HSPA12A (Heat shock protein family A (Hsp70) member 12A), Macaca fascicularis

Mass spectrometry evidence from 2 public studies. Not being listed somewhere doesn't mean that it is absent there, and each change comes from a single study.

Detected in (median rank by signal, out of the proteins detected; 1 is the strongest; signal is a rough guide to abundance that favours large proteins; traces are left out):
* spinal cord: rank 120 of 5200 (1 study)
* cerebral cortex: rank 130 of 5300 (1 study)

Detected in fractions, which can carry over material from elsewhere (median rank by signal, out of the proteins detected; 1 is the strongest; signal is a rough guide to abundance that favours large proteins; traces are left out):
* cerebral cortex, synaptosomes: rank 240 of 7900 (1 study)